Title: psy1 (Syntaxin-like protein psy1) in Schizosaccharomyces pombe [Q9USH7]

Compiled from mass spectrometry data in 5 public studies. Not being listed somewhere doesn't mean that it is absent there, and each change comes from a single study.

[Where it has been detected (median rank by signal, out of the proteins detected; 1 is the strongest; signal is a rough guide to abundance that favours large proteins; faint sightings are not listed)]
cultured cells | #740 of 2400 (4 studies, 580 to 830)

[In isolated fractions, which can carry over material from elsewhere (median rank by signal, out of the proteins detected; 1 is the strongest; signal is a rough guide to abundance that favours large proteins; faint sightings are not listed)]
cultured cells, culture medium | #380 of 2800 (1 study)

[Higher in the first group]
fission yeast p41-nmt1:slp1 cells grown in EMM | thiamine (3 h, slp1 repression) vs no thiamine (3 h) | 2x (n=4)
fission yeast p41-nmt1:slp1 cells grown in EMM | thiamine (4 h, slp1 repression) vs 0 h | 2.4x (n=4)
fission yeast p41-nmt1:slp1 cells grown in EMM | thiamine (5 h, slp1 repression) vs 0 h | 2.3x (n=4)
fission yeast p41-nmt1:slp1 cells grown in EMM | thiamine (6 h, slp1 repression) vs 0 h | 2x (n=4)